TCDM_10925 Lebercilin domain-containing protein, Trypanosoma cruzi [V5BAR0]

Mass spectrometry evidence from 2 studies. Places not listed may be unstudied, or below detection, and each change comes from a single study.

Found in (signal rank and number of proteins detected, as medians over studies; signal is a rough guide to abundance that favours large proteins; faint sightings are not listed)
- cultured cells	#1700 of 3400 (2 studies, 1600 to 1900)
- cultured cells (Trypanosoma cruzi with Rattus norvegicus)	#2200 of 3100 (1 study)

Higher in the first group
- metacyclic trypomastigotes vs epimastigotes, in Trypanosoma cruzi Sylvio X10 metacyclic trypomastigotes purified from culture vs Trypanosoma cruzi Sylvio X10 epimastigotes from axenic culture: 2.1× (n=4)